# Homo sapiens KCNIP2 A-type potassium channel modulatory protein KCNIP2

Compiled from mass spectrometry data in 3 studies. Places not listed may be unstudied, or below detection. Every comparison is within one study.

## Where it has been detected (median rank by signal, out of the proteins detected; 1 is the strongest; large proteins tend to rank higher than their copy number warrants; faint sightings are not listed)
iPSC-derived neural stem cells	no. 970 of 1500 (1 study)
hippocampus	no. 3300 of 5300 (1 study)
CA1 region of hippocampus	no. 3400 of 5300 (1 study)

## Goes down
high-abundance-protein-depleted serum from adult humans; COVID-19 patients vs healthy controls: 1.8x (n=7)